Title: Proteome of adult mouse heart left ventricle measured by FAIMS-DIA mass spectrometry [1-276 of 2208]

Left ventricular tissue from adult mice was homogenized as a single whole-tissue lysate, digested with trypsin and analysed by data-independent acquisition mass spectrometry. Peptides were separated in the gas phase by high-field asymmetric waveform ion mobility spectrometry (FAIMS) at several compensation voltages, with protein signals summed across them. This gas-phase fractionation replaces multi-step subcellular fractionation as a way to see past the very abundant sarcomeric and mitochondrial proteins of heart muscle.

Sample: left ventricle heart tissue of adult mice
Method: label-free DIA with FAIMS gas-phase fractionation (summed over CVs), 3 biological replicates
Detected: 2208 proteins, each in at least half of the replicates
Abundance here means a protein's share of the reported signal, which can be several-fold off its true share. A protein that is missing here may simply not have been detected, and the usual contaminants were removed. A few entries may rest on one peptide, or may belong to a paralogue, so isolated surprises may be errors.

Atp5f1a, ATP synthase F(1) complex subunit alpha, mitochondrial [Q03265] — 4.4%
Atp5mf, ATP synthase F(0) complex subunit f, mitochondrial [P56135] — 3.7%
Slc25a4, ADP/ATP translocase 1 [P48962] — 3.5%
Atp5f1b, ATP synthase F(1) complex catalytic subunit beta, mitochondrial [P56480] — 2.8%
Mdh2, Malate dehydrogenase, mitochondrial [P08249] — 2.4%
Myh6, Myosin-6 [Q02566] — 2.3%
Myl2, Myosin regulatory light chain 2, ventricular/cardiac muscle isoform [P51667] — 2.1%
Hadh, Hydroxyacyl-coenzyme A dehydrogenase, mitochondrial [Q61425] — 1.7%
Ckmt2, Creatine kinase S-type, mitochondrial [Q6P8J7] — 1.4%
Mtco2, Cytochrome c oxidase subunit 2 [P00405] — 1.4%
Myl3, Myosin light chain 3 [P09542] — 1.2%
Atp5po, ATP synthase peripheral stalk subunit OSCP, mitochondrial [Q9DB20] — 1.1%
Hadha, Trifunctional enzyme subunit alpha, mitochondrial [Q8BMS1] — 1.1%
Etfa, Electron transfer flavoprotein subunit alpha, mitochondrial [Q99LC5] — 1%
Mdh1, Malate dehydrogenase, cytoplasmic [P14152] — 0.9%
Ckm, Creatine kinase M-type [P07310] — 0.9%
Sdha, Succinate dehydrogenase [ubiquinone] flavoprotein subunit, mitochondrial [Q8K2B3] — 0.84%
Got1, Aspartate aminotransferase, cytoplasmic [P05201] — 0.78%
Atp5pb, ATP synthase peripheral stalk subunit b, mitochondrial [Q9CQQ7] — 0.74%
Cs, Citrate synthase, mitochondrial [Q9CZU6] — 0.74%
Gapdh, Glyceraldehyde-3-phosphate dehydrogenase [P16858] — 0.68%
Mb, Myoglobin [P04247] — 0.64%
Slc25a3, Solute carrier family 25 member 3 [Q8VEM8] — 0.6%
Tpm1, Tropomyosin alpha-1 chain [P58771] — 0.6%
Acaa2, 3-ketoacyl-CoA thiolase, mitochondrial [Q8BWT1] — 0.58%
Cyc1, Cytochrome c1, heme protein, mitochondrial [Q9D0M3] — 0.57%
Actn2, Alpha-actinin-2 [Q9JI91] — 0.57%
Fh, Fumarate hydratase, mitochondrial [P97807] — 0.57%
Atp2a2, Sarcoplasmic/endoplasmic reticulum calcium ATPase 2 [O55143] — 0.55%
Tnnt2, Troponin T, cardiac muscle [P50752] — 0.54%
Ndufs1, NADH-ubiquinone oxidoreductase 75 kDa subunit, mitochondrial [Q91VD9] — 0.54%
Des, Desmin [P31001] — 0.53%
Got2, Aspartate aminotransferase, mitochondrial [P05202] — 0.52%
Aco2, Aconitate hydratase, mitochondrial [Q99KI0] — 0.51%
Pdhb, Pyruvate dehydrogenase E1 component subunit beta, mitochondrial [Q9D051] — 0.5%
Ndufb10, NADH dehydrogenase [ubiquinone] 1 beta subcomplex subunit 10 [Q9DCS9] — 0.49%
Ldhb, L-lactate dehydrogenase B chain [P16125] — 0.49%
Hadhb, Trifunctional enzyme subunit beta, mitochondrial [Q99JY0] — 0.47%
Slc25a11, Mitochondrial 2-oxoglutarate/malate carrier protein [Q9CR62] — 0.46%
Vdac1, Non-selective voltage-gated ion channel VDAC1 [Q60932] — 0.46%
Acadl, Long-chain specific acyl-CoA dehydrogenase, mitochondrial [P51174] — 0.43%
H4c1, Histone H4 [P62806] — 0.42%
Ndufs3, NADH dehydrogenase [ubiquinone] iron-sulfur protein 3, mitochondrial [Q9DCT2] — 0.42%
Prdx3, Thioredoxin-dependent peroxide reductase, mitochondrial [P20108] — 0.42%
Etfb, Electron transfer flavoprotein subunit beta [Q9DCW4] — 0.41%
Acadm, Medium-chain specific acyl-CoA dehydrogenase, mitochondrial [P45952] — 0.41%
Ndufa9, NADH dehydrogenase [ubiquinone] 1 alpha subcomplex subunit 9, mitochondrial [Q9DC69] — 0.41%
Ndufa10, NADH dehydrogenase [ubiquinone] 1 alpha subcomplex subunit 10, mitochondrial [Q99LC3] — 0.4%
Mgst3, Glutathione S-transferase 3, mitochondrial [Q9CPU4] — 0.39%
Ogdh, 2-oxoglutarate dehydrogenase complex component E1 [Q60597] — 0.39%
Mybpc3, Myosin-binding protein C, cardiac-type [O70468] — 0.38%
Pgam2, Phosphoglycerate mutase 2 [O70250] — 0.37%
Pdha1, Pyruvate dehydrogenase E1 component subunit alpha, somatic form, mitochondrial [P35486] — 0.37%
Myh7, Myosin-7 [Q91Z83] — 0.36%
Srl, Sarcalumenin [Q7TQ48] — 0.36%
Acadvl, Very long-chain specific acyl-CoA dehydrogenase, mitochondrial [P50544] — 0.35%
Idh2, Isocitrate dehydrogenase [NADP], mitochondrial [P54071] — 0.35%
Idh3a, Isocitrate dehydrogenase [NAD] subunit alpha, mitochondrial [Q9D6R2] — 0.35%
Uqcrc1, Cytochrome b-c1 complex subunit 1, mitochondrial [Q9CZ13] — 0.35%
Dld, Dihydrolipoyl dehydrogenase, mitochondrial [O08749] — 0.34%
Pkm, Pyruvate kinase PKM [P52480] — 0.34%
Uqcrc2, Cytochrome b-c1 complex subunit 2, mitochondrial [Q9DB77] — 0.34%
Hsd17b10, 3-hydroxyacyl-CoA dehydrogenase type-2 [O08756] — 0.34%
Tnni3, Troponin I, cardiac muscle [P48787] — 0.33%
Fabp3, Fatty acid-binding protein, heart [P11404] — 0.33%
Aldoa, Fructose-bisphosphate aldolase A [P05064] — 0.32%
Ak1, Adenylate kinase isoenzyme 1 [Q9R0Y5] — 0.32%
Hspa9, Stress-70 protein, mitochondrial [P38647] — 0.32%
Sdhb, Succinate dehydrogenase [ubiquinone] iron-sulfur subunit, mitochondrial [Q9CQA3] — 0.31%
Acsl1, Long-chain-fatty-acid--CoA ligase 1 [P41216] — 0.29%
Casq2, Calsequestrin-2 [O09161] — 0.29%
Cox6b1, Cytochrome c oxidase subunit 6B1 [P56391] — 0.29%
Csrp3, Cysteine and glycine-rich protein 3 [P50462] — 0.28%
Hspd1, 60 kDa heat shock protein, mitochondrial [P63038] — 0.28%
Decr1, 2,4-dienoyl-CoA reductase [(3E)-enoyl-CoA-producing], mitochondrial [Q9CQ62] — 0.28%
Tpi1, Triosephosphate isomerase [P17751] — 0.28%
Atp5mg, ATP synthase F(0) complex subunit g, mitochondrial [Q9CPQ8] — 0.27%
Ndufa11, NADH dehydrogenase [ubiquinone] 1 alpha subcomplex subunit 11 [Q9D8B4] — 0.27%
Ndufa12, NADH dehydrogenase [ubiquinone] 1 alpha subcomplex subunit 12 [Q7TMF3] — 0.26%
Mtch2, Mitochondrial carrier homolog 2 [Q791V5] — 0.25%
Vdac3, Non-selective voltage-gated ion channel VDAC3 [Q60931] — 0.25%
Acads, Short-chain specific acyl-CoA dehydrogenase, mitochondrial [Q07417] — 0.24%
Abca2, ATP-binding cassette sub-family A member 2 [P41234] — 0.24%
Nipsnap2, Protein NipSnap homolog 2 [O55126] — 0.23%
Ndufa8, NADH dehydrogenase [ubiquinone] 1 alpha subcomplex subunit 8 [Q9DCJ5] — 0.23%
Pygm, Glycogen phosphorylase, muscle form [Q9WUB3] — 0.23%
Gatd3, Glutamine amidotransferase-like class 1 domain-containing protein 3, mitochondrial [Q9D172] — 0.23%
Mpc2, Mitochondrial pyruvate carrier 2 [Q9D023] — 0.23%
Sod2, Superoxide dismutase [Mn], mitochondrial [P09671] — 0.22%
Phb2, Prohibitin-2 [O35129] — 0.22%
Prdx5, Peroxiredoxin-5, mitochondrial [P99029] — 0.22%
Ldha, L-lactate dehydrogenase A chain [P06151] — 0.22%
Ndufa13, NADH dehydrogenase [ubiquinone] 1 alpha subcomplex subunit 13 [Q9ERS2] — 0.22%
Echs1, Enoyl-CoA hydratase, mitochondrial [Q8BH95] — 0.22%
Ndufs8, NADH dehydrogenase [ubiquinone] iron-sulfur protein 8, mitochondrial [Q8K3J1] — 0.22%
Eci1, Enoyl-CoA delta isomerase 1, mitochondrial [P42125] — 0.21%
Pebp1, Phosphatidylethanolamine-binding protein 1 [P70296] — 0.21%
Cycs, Cytochrome c, somatic [P62897] — 0.21%
Eef1a2, Elongation factor 1-alpha 2 [P62631] — 0.21%
Cd36, Platelet glycoprotein 4 [Q08857] — 0.2%
Cox4i1, Cytochrome c oxidase subunit 4 isoform 1, mitochondrial [P19783] — 0.2%
Myoz2, Myozenin-2 [Q9JJW5] — 0.2%
Myom1, Myomesin-1 [Q62234] — 0.2%
Gpi, Glucose-6-phosphate isomerase [P06745] — 0.2%
Atp5pd, ATP synthase peripheral stalk subunit d, mitochondrial [Q9DCX2] — 0.19%
Mpc1, Mitochondrial pyruvate carrier 1 [P63030] — 0.19%
Etfdh, Electron transfer flavoprotein-ubiquinone oxidoreductase, mitochondrial [Q921G7] — 0.19%
Cox7a1, Cytochrome c oxidase subunit 7A1, mitochondrial [P56392] — 0.19%
Cryab, Alpha-crystallin B chain [P23927] — 0.19%
Ndufs2, NADH dehydrogenase [ubiquinone] iron-sulfur protein 2, mitochondrial [Q91WD5] — 0.19%
Acat1, Acetyl-CoA acetyltransferase, mitochondrial [Q8QZT1] — 0.18%
Fabp4, Fatty acid-binding protein, adipocyte [P04117] — 0.18%
Trim72, Tripartite motif-containing protein 72 [Q1XH17] — 0.18%
Tufm, Elongation factor Tu, mitochondrial [Q8BFR5] — 0.17%
Slc25a5, ADP/ATP translocase 2 [P51881] — 0.17%
Vim, Vimentin [P20152] — 0.17%
Sucla2, Succinate--CoA ligase [ADP-forming] subunit beta, mitochondrial [Q9Z2I9] — 0.17%
Ephx2, Bifunctional epoxide hydrolase 2 [P34914] — 0.17%
Dlat, Dihydrolipoyllysine-residue acetyltransferase component of pyruvate dehydrogenase complex, mitochondrial [Q8BMF4] — 0.16%
Pfn1, Profilin-1 [P62962] — 0.16%
Uqcrfs1, Cytochrome b-c1 complex subunit Rieske, mitochondrial [Q9CR68] — 0.16%
Ndufv1, NADH dehydrogenase [ubiquinone] flavoprotein 1, mitochondrial [Q91YT0] — 0.16%
Ttn, Titin [A2ASS6] — 0.16%
Aldh2, Aldehyde dehydrogenase, mitochondrial [P47738] — 0.16%
Akr1b1, Aldo-keto reductase family 1 member B1 [P45376] — 0.16%
Ech1, Delta(3,5)-Delta(2,4)-dienoyl-CoA isomerase, mitochondrial [O35459] — 0.16%
Vdac2, Non-selective voltage-gated ion channel VDAC2 [Q60930] — 0.16%
Ndufb9, NADH dehydrogenase [ubiquinone] 1 beta subcomplex subunit 9 [Q9CQJ8] — 0.14%
Slc25a12, Electrogenic aspartate/glutamate antiporter SLC25A12, mitochondrial [Q8BH59] — 0.14%
Mtnd5, NADH-ubiquinone oxidoreductase chain 5 [P03921] — 0.14%
Cpt1b, Carnitine O-palmitoyltransferase 1, muscle isoform [Q924X2] — 0.14%
Cdc42, Cell division control protein 42 homolog [P60766] — 0.14%
Anxa5, Annexin A5 [P48036] — 0.14%
Gsto1, Glutathione S-transferase omega-1 [O09131] — 0.14%
Ndufs4, NADH dehydrogenase [ubiquinone] iron-sulfur protein 4, mitochondrial [Q9CXZ1] — 0.13%
Suclg1, Succinate--CoA ligase [ADP/GDP-forming] subunit alpha, mitochondrial [Q9WUM5] — 0.13%
Serpina1e, Alpha-1-antitrypsin 1-5 [Q00898] — 0.13%
Immt, MICOS complex subunit Mic60 [Q8CAQ8] — 0.13%
Ldb3, LIM domain-binding protein 3 [Q9JKS4] — 0.13%
Ndufb4, NADH dehydrogenase [ubiquinone] 1 beta subcomplex subunit 4 [Q9CQC7] — 0.13%
Pgk1, Phosphoglycerate kinase 1 [P09411] — 0.13%
Oxct1, Succinyl-CoA:3-ketoacid coenzyme A transferase 1, mitochondrial [Q9D0K2] — 0.13%
Ivd, Isovaleryl-CoA dehydrogenase, mitochondrial [Q9JHI5] — 0.13%
Arhgdia, Rho GDP-dissociation inhibitor 1 [Q99PT1] — 0.13%
Eno1, Alpha-enolase [P17182] — 0.13%
Hibch, 3-hydroxyisobutyryl-CoA hydrolase, mitochondrial [Q8QZS1] — 0.12%
Atp5f1c, ATP synthase F(1) complex subunit gamma, mitochondrial [Q91VR2] — 0.12%
Smyd1, Histone-lysine N-methyltransferase Smyd1 [P97443] — 0.12%
Hspa2, Heat shock-related 70 kDa protein 2 [P17156] — 0.12%
Pfkm, ATP-dependent 6-phosphofructokinase, muscle type [P47857] — 0.12%
Ndufs7, NADH dehydrogenase [ubiquinone] iron-sulfur protein 7, mitochondrial [Q9DC70] — 0.12%
Pura, Transcriptional activator protein Pur-alpha [P42669] — 0.12%
Sdhc, Succinate dehydrogenase cytochrome b560 subunit, mitochondrial [Q9CZB0] — 0.12%
Phb1, Prohibitin 1 [P67778] — 0.12%
Ndrg2, Protein NDRG2 [Q9QYG0] — 0.11%
Hba, Hemoglobin subunit alpha [P01942] — 0.11%
Mtnd4, NADH-ubiquinone oxidoreductase chain 4 [P03911] — 0.11%
Ndufb6, NADH dehydrogenase [ubiquinone] 1 beta subcomplex subunit 6 [Q3UIU2] — 0.11%
Atp1b1, Sodium/potassium-transporting ATPase subunit beta-1 [P14094] — 0.11%
Ndufa4, Cytochrome c oxidase subunit NDUFA4 [Q62425] — 0.11%
Aldh6a1, Methylmalonate-semialdehyde/malonate-semialdehyde dehydrogenase [acylating], mitochondrial [Q9EQ20] — 0.11%
Slc25a13, Electrogenic aspartate/glutamate antiporter SLC25A13, mitochondrial [Q9QXX4] — 0.11%
Acot13, Acyl-coenzyme A thioesterase 13 [Q9CQR4] — 0.11%
Anxa6, Annexin A6 [P14824] — 0.11%
Dlst, Dihydrolipoyllysine-residue succinyltransferase component of 2-oxoglutarate dehydrogenase complex, mitochondrial [Q9D2G2] — 0.1%
Hhatl, Protein-cysteine N-palmitoyltransferase HHAT-like protein [Q9D1G3] — 0.1%
Ndufv2, NADH dehydrogenase [ubiquinone] flavoprotein 2, mitochondrial [Q9D6J6] — 0.1%
Anxa2, Annexin A2 [P07356] — 0.1%
Apoo, MICOS complex subunit Mic26 [Q9DCZ4] — 0.1%
Cpt2, Carnitine O-palmitoyltransferase 2, mitochondrial [P52825] — 0.1%
Hbb-b1, Hemoglobin subunit beta-1 [P02088] — 0.1%
Abhd14b, Putative protein-lysine deacylase ABHD14B [Q8VCR7] — 0.097%
Bdh1, D-beta-hydroxybutyrate dehydrogenase, mitochondrial [Q80XN0] — 0.097%
Eef2, Elongation factor 2 [P58252] — 0.096%
Ndufs5, NADH dehydrogenase [ubiquinone] iron-sulfur protein 5 [Q99LY9] — 0.096%
Vcp, Transitional endoplasmic reticulum ATPase [Q01853] — 0.092%
Apool, MICOS complex subunit Mic27 [Q78IK4] — 0.092%
Pygb, Glycogen phosphorylase, brain form [Q8CI94] — 0.091%
Tf, Serotransferrin [Q921I1] — 0.09%
Atp1a1, Sodium/potassium-transporting ATPase subunit alpha-1 [Q8VDN2] — 0.09%
Eif5a, Eukaryotic translation initiation factor 5A-1 [P63242] — 0.089%
Park7, Parkinson disease protein 7 homolog [Q99LX0] — 0.088%
Hspa8, Heat shock cognate 71 kDa protein [P63017] — 0.088%
Crat, Carnitine O-acetyltransferase [P47934] — 0.088%
Fermt2, Fermitin family homolog 2 [Q8CIB5] — 0.087%
Macrod1, ADP-ribose glycohydrolase MACROD1 [Q922B1] — 0.087%
Adprhl1, Inactive ADP-ribosyltransferase ARH2 [Q8BGK2] — 0.086%
Lrpprc, Leucine-rich PPR motif-containing protein, mitochondrial [Q6PB66] — 0.086%
Rab1a, Ras-related protein Rab-1A [P62821] — 0.086%
Prdx2, Peroxiredoxin-2 [Q61171] — 0.084%
Pdlim5, PDZ and LIM domain protein 5 [Q8CI51] — 0.084%
Myo9b, Unconventional myosin-IXb [Q9QY06] — 0.082%
Gstk1, Glutathione S-transferase kappa 1 [Q9DCM2] — 0.082%
Pccb, Propionyl-CoA carboxylase beta chain, mitochondrial [Q99MN9] — 0.082%
Rps10, Small ribosomal subunit protein eS10 [P63325] — 0.078%
Hspb1, Heat shock protein beta-1 [P14602] — 0.076%
Atp5f1d, ATP synthase F(1) complex subunit delta, mitochondrial [Q9D3D9] — 0.076%
Dbt, Lipoamide acyltransferase component of branched-chain alpha-keto acid dehydrogenase complex, mitochondrial [P53395] — 0.076%
Atp1b3, Sodium/potassium-transporting ATPase subunit beta-3 [P97370] — 0.074%
Idh3g, Isocitrate dehydrogenase [NAD] subunit gamma 1, mitochondrial [P70404] — 0.074%
Rpl14, Large ribosomal subunit protein eL14 [Q9CR57] — 0.073%
Ppif, Peptidyl-prolyl cis-trans isomerase F, mitochondrial [Q99KR7] — 0.072%
Canx, Calnexin [P35564] — 0.072%
Pgm1, Phosphoglucomutase-1 [Q9D0F9] — 0.071%
Lamc1, Laminin subunit gamma-1 [P02468] — 0.071%
Cavin4, Caveolae-associated protein 4 [A2AMM0] — 0.071%
Acad10, Acyl-CoA dehydrogenase family member 10 [Q8K370] — 0.071%
Mccc2, Methylcrotonoyl-CoA carboxylase beta chain, mitochondrial [Q3ULD5] — 0.07%
Ube2l3, Ubiquitin-conjugating enzyme E2 L3 [P68037] — 0.07%
Fundc2, FUN14 domain-containing protein 2 [Q9D6K8] — 0.07%
Hibadh, 3-hydroxyisobutyrate dehydrogenase, mitochondrial [Q99L13] — 0.069%
Hpx, Hemopexin [Q91X72] — 0.069%
Mccc1, Methylcrotonoyl-CoA carboxylase subunit alpha, mitochondrial [Q99MR8] — 0.069%
Mt-Cyb, Cytochrome b [P00158] — 0.067%
Atp5me, ATP synthase F(0) complex subunit e, mitochondrial [Q06185] — 0.067%
Me3, NADP-dependent malic enzyme, mitochondrial [Q8BMF3] — 0.067%
Cdh2, Cadherin-2 [P15116] — 0.067%
Ndufb7, NADH dehydrogenase [ubiquinone] 1 beta subcomplex subunit 7 [Q9CR61] — 0.067%
Uqcrq, Cytochrome b-c1 complex subunit 8 [Q9CQ69] — 0.066%
Psmb3, Proteasome subunit beta type-3 [Q9R1P1] — 0.065%
Vcl, Vinculin [Q64727] — 0.065%
Myh1, Myosin-1 [Q5SX40] — 0.064%
Aifm1, Apoptosis-inducing factor 1, mitochondrial [Q9Z0X1] — 0.064%
Samm50, Sorting and assembly machinery component 50 homolog [Q8BGH2] — 0.063%
Slc25a20, Mitochondrial carnitine/acylcarnitine carrier protein [Q9Z2Z6] — 0.061%
Coq3, Ubiquinone biosynthesis O-methyltransferase, mitochondrial [Q8BMS4] — 0.061%
Serpina3k, Serine protease inhibitor A3K [P07759] — 0.06%
Cct4, T-complex protein 1 subunit delta [P80315] — 0.059%
Aldh4a1, Delta-1-pyrroline-5-carboxylate dehydrogenase, mitochondrial [Q8CHT0] — 0.058%
Serpina1d, Alpha-1-antitrypsin 1-4 [Q00897] — 0.058%
Hspa5, Endoplasmic reticulum chaperone BiP [P20029] — 0.058%
Pdk2, [Pyruvate dehydrogenase (acetyl-transferring)] kinase isozyme 2, mitochondrial [Q9JK42] — 0.058%
Rtn4ip1, NAD(P)H oxidoreductase RTN4IP1, mitochondrial [Q924D0] — 0.058%
Pgam1, Phosphoglycerate mutase 1 [Q9DBJ1] — 0.057%
Hsp90ab1, Heat shock protein HSP 90-beta [P11499] — 0.056%
Flnc, Filamin-C [Q8VHX6] — 0.056%
Cdh13, Cadherin-13 [Q9WTR5] — 0.055%
Mtnd1, NADH-ubiquinone oxidoreductase chain 1 [P03888] — 0.055%
Lonp1, Lon protease homolog, mitochondrial [Q8CGK3] — 0.055%
Ryr2, Ryanodine receptor 2 [E9Q401] — 0.055%
Cltc, Clathrin heavy chain 1 [Q68FD5] — 0.055%
Hspa4, Heat shock 70 kDa protein 4 [Q61316] — 0.054%
Cav1, Caveolin-1 [P49817] — 0.054%
Hnrnpa2b1, Heterogeneous nuclear ribonucleoproteins A2/B1 [O88569] — 0.054%
Nceh1, Neutral cholesterol ester hydrolase 1 [Q8BLF1] — 0.053%
Fech, Ferrochelatase, mitochondrial [P22315] — 0.053%
Rps16, Small ribosomal subunit protein uS9 [P14131] — 0.053%
Uqcr11, Cytochrome b-c1 complex subunit 10 [Q9CPX8] — 0.053%
Acot2, Acyl-coenzyme A thioesterase 2, mitochondrial [Q9QYR9] — 0.052%
Apobec2, C->U-editing enzyme APOBEC-2 [Q9WV35] — 0.052%
Hspe1, 10 kDa heat shock protein, mitochondrial [Q64433] — 0.052%
Actbl2, Beta-actin-like protein 2 [Q8BFZ3] — 0.05%
Trap1, Heat shock protein 75 kDa, mitochondrial [Q9CQN1] — 0.05%
Rps7, Small ribosomal subunit protein eS7 [P62082] — 0.05%
Tmod1, Tropomodulin-1 [P49813] — 0.049%
Hk1, Hexokinase-1 [P17710] — 0.049%
Capza2, F-actin-capping protein subunit alpha-2 [P47754] — 0.048%
Acyp2, Acylphosphatase-2 [P56375] — 0.048%
Tgm2, Protein-glutamine gamma-glutamyltransferase 2 [P21981] — 0.047%
Plec, Plectin [Q9QXS1] — 0.047%
Vwa8, von Willebrand factor A domain-containing protein 8 [Q8CC88] — 0.047%
Tuba8, Tubulin alpha-8 chain [Q9JJZ2] — 0.047%
L2hgdh, L-2-hydroxyglutarate dehydrogenase, mitochondrial [Q91YP0] — 0.047%
Kyat3, Kynurenine--oxoglutarate transaminase 3 [Q71RI9] — 0.047%
Ndufb5, NADH dehydrogenase [ubiquinone] 1 beta subcomplex subunit 5, mitochondrial [Q9CQH3] — 0.047%
Letm1, Mitochondrial proton/calcium exchanger protein [Q9Z2I0] — 0.047%
Uqcr10, Cytochrome b-c1 complex subunit 9 [Q8R1I1] — 0.047%
Ppia, Peptidyl-prolyl cis-trans isomerase A [P17742] — 0.047%
Coq8a, Atypical kinase COQ8A, mitochondrial [Q60936] — 0.047%
Nid1, Nidogen-1 [P10493] — 0.046%
Hnrnpk, Heterogeneous nuclear ribonucleoprotein K [P61979] — 0.046%
Ndufa7, NADH dehydrogenase [ubiquinone] 1 alpha subcomplex subunit 7 [Q9Z1P6] — 0.046%
Rps5, Small ribosomal subunit protein uS7 [P97461] — 0.046%
Uba1, Ubiquitin-like modifier-activating enzyme 1 [Q02053] — 0.046%
Cavin1, Caveolae-associated protein 1 [O54724] — 0.045%
Acad9, Complex I assembly factor ACAD9, mitochondrial [Q8JZN5] — 0.045%

Mitochondrial ATP synthase subunits, the ADP/ATP translocase, citric acid cycle enzymes and fatty acid beta-oxidation enzymes such as Hadh, Hadha and Acadl crowd the top, reflecting the heart's reliance on oxidative metabolism of fat. Cardiac sarcomere proteins including Myh6, the ventricular regulatory light chain Myl2, Myl3, cardiac troponin T and alpha-actinin-2 are also among the most abundant, alongside myoglobin and creatine kinases.